# TSEN54 (tRNA-splicing endonuclease subunit Sen54), Homo sapiens

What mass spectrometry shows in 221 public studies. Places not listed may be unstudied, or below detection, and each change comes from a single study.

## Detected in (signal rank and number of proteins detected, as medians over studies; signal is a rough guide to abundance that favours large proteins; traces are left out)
- Kasumi-1 cells | rank 1400 of 3000 (1 study)
- pancreatic islets | rank 2200 of 6900 (1 study)
- LS180 cells | rank 3200 of 11000 (1 study)
- exocrine pancreas | rank 2600 of 6700 (1 study)
- SK-N-BE(2) cells | rank 3100 of 7600 (1 study)
- HL-60 cells | rank 2700 of 5600 (2 studies, 2400 to 3100)
- 1321N1 cells | rank 3900 of 11000 (1 study)
- RC-K8 cells | rank 3300 of 7800 (1 study)
- OPM-2 cells | rank 3500 of 8100 (1 study)
- cultured breast cell line | rank 3200 of 6900 (1 study)
- iPSC-derived cardiomyocytes | rank 3600 of 8600 (2 studies, 1300 to 6000)
- LP-1 cells | rank 3600 of 8100 (1 study)
- embryoid bodies | rank 3400 of 7200 (1 study)
- LM2 cells | rank 3300 of 7100 (1 study)
- A2780 cells | rank 3500 of 7600 (2 studies, 2700 to 4200)
- A549-ACE2 cells (Homo sapiens with Severe acute respiratory syndrome coronavirus 2) | rank 3200 of 6300 (1 study)
- JJN-3 cells | rank 3700 of 8400 (1 study)
- A549-ACE2 cells | rank 3200 of 6300 (1 study)
- U937 cells | rank 2800 of 4700 (2 studies, 2000 to 3600)
- HCCLM3 cells | rank 3100 of 5800 (1 study)
- MCF-7 cells | rank 3500 of 7200 (13 studies, middle half 3400 to 3700)
- A549 cells (Homo sapiens with Simian adenovirus Y25 with Severe acute respiratory syndrome coronavirus 2) | rank 3300 of 6400 (1 study)
- SW620 cells | rank 3600 of 7300 (2 studies, 3500 to 3600)
- KBM-7 cells | rank 3600 of 7500 (1 study)
- SUM159PT cells | rank 3500 of 6800 (2 studies, 2400 to 4600)
- colon cancer cells | rank 3300 of 6100 (1 study)
- MDA-MB-231 cells | rank 4100 of 9300 (4 studies, 2000 to 5900)
- EA.hy926 cells | rank 3800 of 7900 (2 studies)
- Merkel cell carcinoma xenograft tumor (Homo sapiens with Mus musculus) | rank 4500 of 11000 (1 study)
- lymphoma cell lines | rank 4200 of 9100 (1 study)
- PSN1 cells | rank 4100 of 8900 (1 study)
- melanoma cells | rank 3800 of 7400 (1 study)
- 22Rv1 cells | rank 3500 of 6300 (2 studies, 3200 to 3800)
- HCT116 cells | rank 3700 of 6700 (15 studies, middle half 3300 to 3900)
- NCI-H929 cells | rank 4100 of 8500 (1 study)
- LNCaP AI cells | rank 3700 of 6700 (1 study)
- MOLT-4 cells | rank 3300 of 5600 (2 studies, 3000 to 3700)
- A549 cells | rank 3900 of 7700 (10 studies, middle half 3300 to 4700)
- AML cells | rank 3700 of 6600 (1 study)
- A549 cells (Homo sapiens with Influenza A virus) | rank 4300 of 8800 (2 studies, 4100 to 4400)
- K029A cells | rank 3600 of 6300 (1 study)
- MEL202 R625G-DEG cells | rank 4100 of 7900 (1 study)
- induced pluripotent stem cells | rank 4100 of 7900 (8 studies, middle half 3600 to 4700)
- SW480 cells | rank 4000 of 7400 (6 studies, 2400 to 5600)
- OV81.2 cells | rank 3900 of 7200 (1 study)
- GSC456 glioblastoma stem cells | rank 3900 of 7000 (1 study)
- HEK293 Flp-In cells | rank 4300 of 8400 (1 study)
- Hs 578T cells | rank 3500 of 5500 (1 study)
- MFM223 and MDA-MB-231 cells | rank 4000 of 6900 (1 study)
- Jurkat cells | rank 4100 of 7500 (8 studies, middle half 4000 to 4400)
- LS174T cells | rank 3700 of 6000 (1 study)
- Flp-In T-REx 293 cells | rank 4400 of 8300 (1 study)
- U1 cells (Homo sapiens with Human immunodeficiency virus 1) | rank 3900 of 6400 (1 study)
- mobilized peripheral blood CD34+ cells | rank 4400 of 8300 (1 study)
- HEK293T cells | rank 4200 of 7500 (14 studies, middle half 3900 to 4600)
- K562 cells | rank 4300 of 7700 (7 studies, 3500 to 5400)
- MCF7 and T47D cells | rank 4200 of 7400 (1 study)
- SW1463 cells | rank 4600 of 8600 (1 study)
- GP2d cells | rank 4000 of 6200 (1 study)
- PC-3 cells | rank 4400 of 7500 (5 studies, 3700 to 4900)
- HEK293 cells | rank 4400 of 7500 (18 studies, middle half 4000 to 4800)
- MDA-MB-468 cells | rank 5300 of 11000 (1 study)
- NALM-6 cells | rank 4600 of 8100 (1 study)
- LNCaP cells | rank 4100 of 6600 (3 studies, 3800 to 4800)
- urothelial cells | rank 4400 of 7500 (1 study)
- MM.1S cells | rank 4500 of 7600 (2 studies, 4400 to 4500)
- KM12C cells | rank 4200 of 6800 (1 study)
- RKO cells | rank 4300 of 7100 (4 studies, 3400 to 4600)
- SK-MEL-2 cells | rank 4200 of 6600 (1 study)
- DLD-1 cells | rank 4900 of 8900 (3 studies, 4200 to 5200)
- urothelial cells (Homo sapiens with BK polyomavirus) | rank 4500 of 7500 (1 study)
- OCI-Ly1 cells | rank 4600 of 7900 (1 study)
- A431 cells | rank 4600 of 8000 (2 studies, 3900 to 5400)
- THP-1 cells | rank 4300 of 6700 (2 studies, 4000 to 4600)
- Flp-In 293 cells | rank 4600 of 7700 (1 study)
- T47D cells | rank 4000 of 5900 (3 studies, 3200 to 4600)
- HT-29 cells | rank 4600 of 7500 (3 studies, 4500 to 5900)
- H441 cells | rank 4700 of 7700 (2 studies, 4500 to 5000)
- neural stem cells | rank 4900 of 8400 (2 studies, 4300 to 5600)
- Huh7 cells | rank 5100 of 9000 (4 studies, 3300 to 5600)
- U2OS cells | rank 5000 of 8700 (3 studies, 4500 to 5900)
- foreskin fibroblasts | rank 4600 of 7200 (1 study)
- renal proximal tubular epithelial cells | rank 4700 of 7500 (1 study)
- Mast97 cells | rank 5100 of 8700 (1 study)
- PANC-1 cells | rank 5000 of 8400 (3 studies, 2900 to 5300)
- HAP1 cells | rank 4900 of 7900 (4 studies, 4700 to 5600)
- MV4-11 cells | rank 5000 of 8400 (2 studies, 4500 to 5600)
- HepG2 cells | rank 5000 of 8200 (7 studies, 4700 to 5500)
- MIA PaCa-2 cells | rank 4600 of 6800 (3 studies, 4100 to 5500)
- renal proximal tubular epithelial cells (Homo sapiens with BK polyomavirus) | rank 4800 of 7500 (1 study)
- BT-20 cells | rank 5000 of 8100 (1 study)
- T-REx-293 cells | rank 5300 of 8900 (1 study)
- T-ALL cells | rank 4900 of 7500 (1 study)
- cancer cell lines | rank 4800 of 7300 (1 study)
- MEG-01 cells | rank 4900 of 7400 (1 study)
- KCNR cells | rank 5300 of 8700 (1 study)
- D283 Med cells | rank 5600 of 9600 (1 study)
- EBC-1 cells | rank 4800 of 7100 (1 study)
- Ramos cells | rank 4700 of 6800 (1 study)
- prostate cancer cells | rank 5700 of 9600 (1 study)
- QBI-293 cells | rank 4900 of 7000 (1 study)
- BLM cells | rank 5100 of 7700 (1 study)
- MAST109 cells | rank 5500 of 8700 (1 study)
- HaCaT cells | rank 5500 of 9000 (2 studies, 5400 to 5700)
- SNU-C5 cells | rank 5200 of 8000 (1 study)
- KYSE-270 cells | rank 5300 of 8300 (1 study)
- leukemic stem/progenitor cells | rank 5300 of 7800 (1 study)
- HT-1080 cells | rank 5500 of 8500 (2 studies, 5400 to 5600)
- 293T cells | rank 5200 of 7600 (1 study)
- HMC3 cells | rank 5400 of 8200 (1 study)
- 293T cells (Homo sapiens with Severe acute respiratory syndrome coronavirus 2) | rank 5200 of 7600 (1 study)
- SNU-C5 cells (Homo sapiens with Escherichia coli) | rank 5800 of 9100 (1 study)
- embryonic stem cells | rank 5800 of 9000 (3 studies, 3800 to 6700)
- IMR-90 cells | rank 5500 of 8100 (1 study)
- LS1034 cells | rank 5400 of 7900 (1 study)
- cultured cancer cells | rank 5600 of 8300 (1 study)
- A375 cells | rank 5500 of 8100 (3 studies, 4900 to 5600)
- SH-SY5Y cells | rank 5700 of 8700 (5 studies, 4700 to 6200)
- trophectoderm-like cells | rank 5800 of 8600 (1 study)
- LPS141 cells | rank 5600 of 8200 (1 study)
- ovarian tumor | rank 6200 of 8900 (1 study)
- SK-MEL-28 cells | rank 6800 of 11000 (1 study)

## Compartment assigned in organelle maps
- cytosol (UniProt gives nucleus and nucleolus) | U2OS cells, HEK293 cells, A549 cells
- nucleus | NCI-H1568 cells, NCI-H1975 cells, NCI-H2009 cells, NCI-H727 cells
- nucleosol | HCC827 cells, MCF7 cells, NCI-H322 cells

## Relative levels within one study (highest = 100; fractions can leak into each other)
- MCF7 cells 100, CAL-51 cells 88, T47D cells 76, HCC38 cells 72, down to SUM149PT cells 47
- MOLM-16 cells 100, K562 cells 50, NOMO-1 cells 42
- fractions of HEK293T cells: SEC61b-positive ER membrane vesicles 100, whole 25, microsomes 23

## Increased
- PeS-9 (4 µM, 48 h) vs DMSO vehicle, in human 22Rv1 prostate cancer cells: quantified only in PeS-9 48 h (n=3)
- 22Rv1 prostate cancer cells vs benign RWPE-1 cells, both in MEM, in human 22Rv1 prostate cancer cells vs human RWPE-1 benign prostate epithelial cells: 1.7× (n=3)
- EBV infection (2 days) vs uninfected, in primary B cells isolated from human peripheral blood and cultured: 1.7× (n=3)
- EBV infection (4 days) vs uninfected, in primary B cells isolated from human peripheral blood and cultured: 2× (n=3)
- EBV infection (7 days) vs uninfected, in primary B cells isolated from human peripheral blood and cultured: 1.8× (n=3)
- passage 0 vs day 17 of differentiation, in human induced pluripotent stem cells differentiated into keratinocytes in culture: 1.8× (n=5)
- chronic BRAF-inhibitor resistant vs parental, both DMSO-treated, in human K029A melanoma cells: 1.9× (n=3)
- 5 uM brequinar (7 days) vs DMSO, in human PaTu-8902 pancreatic cancer cells: 1.3× (n=3)
- 500 nM decitabine vs untreated, in human SKOV3-IP1 ovarian cancer cells: quantified only in decitabine (n=3)
- SW620 vs SW480 cells, in human SW620 colorectal adenocarcinoma cells vs human SW480 colorectal adenocarcinoma cells: 1.4× (n=3)

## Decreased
- cortical organoids (IDMA medium) vs undifferentiated iPSCs, in 10-week cortical organoids differentiated from human induced pluripotent stem cells vs human induced pluripotent stem cells (UCLiOO017-A-1 line): quantified only in iPSC (n=3)
- YRDC knockdown vs control knockdown, both in high threonine medium, in human GSC456 glioblastoma stem cells: 1.3× (n=4)
- gefitinib-resistant HCC827/GR vs parental HCC827, in human HCC827 lung adenocarcinoma cells: 1.6× (n=3)
- TGFB1 (10 ng/mL, 48 h) vs untreated, in human HCCLM3 hepatocellular carcinoma cells: 1.6× (n=3)
- CB039 (24 h) vs DMSO, in human HCT-116 colon cancer cells: 1.5× (n=4)
- indisulam (24 h) vs DMSO, in human HCT116 cells: 1.7× (n=6)
- chronic heat stress 39 °C for 1 day vs 37 °C, wild type, in human HEK293T cells: 1.5× (n=3)
- chronic heat stress 39 °C for 4 days vs 37 °C, Hsp90α knockout, in human HEK293T cells: 2× (n=3)
- chronic heat stress 39 °C for 4 days vs 37 °C, Hsp90β knockout, in human HEK293T cells: 2× (n=3)
- 14 days on 2D polystyrene vs day 0, in CD34-positive hematopoietic stem cells from mobilized peripheral blood of healthy donors, expanded in vitro: 1.5× (n=4)
- 14 days on 3D PDMS scaffolds vs day 0, in CD34-positive hematopoietic stem cells from mobilized peripheral blood of healthy donors, expanded in vitro: 1.6× (n=4)
- Torin2 (24 h) vs DMSO, in human HMC3 microglial cells: 2.5× (n=3)
- DMAG-17 (3 days) vs untreated, in proliferative early-passage human IMR90 lung fibroblasts: 2.9× (n=3)
- serum starvation (0.01% FBS, 1 day) vs complete medium, in proliferative early-passage human IMR90 lung fibroblasts: 2.5× (n=3)
- Ngn2-induced neurons (18 days) vs hiPSCs, in human hiPSC-derived Ngn2-induced neurons vs human hiPSCs: 5.6× (n=2)
- day 1 vs day 0 of neuronal differentiation, in H9 human embryonic stem cells differentiating into induced neurons by NGN2 induction: 1.6× (n=2)
- day 2 vs day 0 of neuronal differentiation, in H9 human embryonic stem cells differentiating into induced neurons by NGN2 induction: 1.8× (n=2)
- day 4 vs day 0 of neuronal differentiation, in H9 human embryonic stem cells differentiating into induced neurons by NGN2 induction: 1.8× (n=2)
- day 6 vs day 0 of neuronal differentiation, in H9 human embryonic stem cells differentiating into induced neurons by NGN2 induction: 1.7× (n=2); this study has 3 more such comparisons
- day 7 of neuronal induction vs undifferentiated iPSCs, in human iPSC-derived cells carrying doxycycline-inducible NGN2, cultured feeder-free: 4.2× (n=3)
- day 14 of neuronal induction vs undifferentiated iPSCs, in human iPSC-derived cells carrying doxycycline-inducible NGN2, cultured feeder-free: 2.6× (n=3)
- day 17 of differentiation vs day 0, in human induced pluripotent stem cells differentiated into keratinocytes in culture: 2.5× (n=5)
- day 3 of neuronal differentiation vs undifferentiated iPSCs, in human KOLF2.1J iPSCs differentiated into neurons in culture: 1.6× (n=5)
- day 7 of neuronal differentiation vs undifferentiated iPSCs, in human KOLF2.1J iPSCs differentiated into neurons in culture: 3.3× (n=5)
- day 10 of neuronal differentiation vs undifferentiated iPSCs, in human KOLF2.1J iPSCs differentiated into neurons in culture: 3.3× (n=5)
- day 14 of neuronal differentiation vs undifferentiated iPSCs, in human KOLF2.1J iPSCs differentiated into neurons in culture: 8.7× (n=5)
- day 4 of differentiation vs day 0 iPSCs, in human Ff-I01 iPSCs differentiated into hepatocyte-like cells in 2D culture: 1.6× (n=2)
- day 7 of differentiation vs day 0 iPSCs, in human Ff-I01 iPSCs differentiated into hepatocyte-like cells in 2D culture: 2× (n=3)
- day 9 of differentiation vs day 0 iPSCs, in human Ff-I01 iPSCs differentiated into hepatocyte-like cells in 2D culture: 1.8× (n=3)
- day 11 of differentiation vs day 0 iPSCs, in human Ff-I01 iPSCs differentiated into hepatocyte-like cells in 2D culture: 2.1× (n=3); this study has 3 more such comparisons
- activation for 18 h vs unstimulated, in human Jurkat T cells: 1.5× (n=3)
- 10 nM R1881 vs ethanol vehicle, in human LNCaP cells grown in charcoal-stripped serum medium: 1.7× (n=3)
- palbociclib (7 days) vs DMSO, in serum-containing medium, in human MDA-MB-231 breast cancer cells: 1.8× (n=2)
- palbociclib (7 days) vs DMSO, serum-free medium for the last 24 h, in human MDA-MB-231 breast cancer cells: 1.5× (n=3)
- doxycycline-induced CDS2 knockout vs DMSO vehicle, in human MP41 uveal melanoma cells expressing Cas9 with a doxycycline-inducible CDS2 sgRNA: 1.5× (n=3)
- JNJ-64619178 plus indisulam (96 h) vs DMSO, in human PSN1 pancreatic cancer cells: 1.8× (n=8)
- 10-fold excess cysteine vs complete medium (24 h), in human SKBR3 cells: 2× (n=3)
- hypoxia vs normoxia, both at pH 6.4, in human SW1222 colorectal cancer cells: 1.8× (n=3)
- PMA-differentiated M0 macrophages vs undifferentiated THP-1 monocytes, in PMA-differentiated human THP-1 macrophages vs human THP-1 cells: 1.6× (n=3)
- prostratin vs untreated, in human U1 promonocytic cells latently infected with HIV-1: 1.4× (n=3)
- temozolomide for 6 days vs untreated, in human U251 glioblastoma cells under continuous temozolomide treatment: 1.7× (n=5)

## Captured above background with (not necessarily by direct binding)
- SH-SZT2 pull-down (starved) vs SH-GFP pull-down, in anti-Strep pull-downs from human HEK293 Flp-In T-REx cells inducibly expressing SH-tagged bait: quantified only in SZT2 starved (n=6)
- AMP-Rlig1 pull-down vs bead control, menadione-treated cells, in pull-downs with recombinant AMP-Rlig1 from lysates of human HEK293 Rlig1-knockout cells vs pull-downs with beads alone from lysates of human HEK293 Rlig1-knockout cells: 4.1× (n=3)
- K57A-Rlig1 pull-down vs bead control, menadione-treated cells, in pull-downs with recombinant K57A-Rlig1 from lysates of human HEK293 Rlig1-knockout cells vs pull-downs with beads alone from lysates of human HEK293 Rlig1-knockout cells: 2.7× (n=3)

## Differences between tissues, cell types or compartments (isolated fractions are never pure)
- fibroblasts vs iPSCs, in Homo sapiens: 1.7× lower (n=3)
- nuclear fraction vs cytoplasmic fraction, in Homo sapiens HEK293F cells: 2.6× higher (n=4)
- HLE cells vs PH5CH hepatocytes, in Homo sapiens: 2.1× higher (n=3)

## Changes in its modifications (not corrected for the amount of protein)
- S178 phosphorylation (Q7Z6J9): Salmonella infection (30 min) vs uninfected, in human HCT116 cells: 1.8× higher (n=3)
- S206 phosphorylation (Q7Z6J9): vvDD-IL2 vaccinia virus infection vs mock, in human PANC-1 pancreatic carcinoma cells: 1.5× lower (n=4)
- S249 phosphorylation (Q7Z6J9): 30 min anti-IgM stimulation vs unstimulated, both with DMSO solvent, in human BL-2 Burkitt lymphoma cells: 1.6× lower (n=2)
- S267 phosphorylation (Q7Z6J9): MRTX1257 (24 h) vs DMSO, in human MIA PaCa-2 pancreatic cancer cells: 1.7× lower (n=4)
- S267 phosphorylation (Q7Z6J9): MRTX1257 (72 h) vs DMSO, in human SW837 colorectal cancer cells: 2.1× lower (n=4)
- S76 phosphorylation (Q7Z6J9): SCF (8 min) vs untreated, in human skin-derived mast cells cultured from skin: quantified only in SCF 8 min (n=3)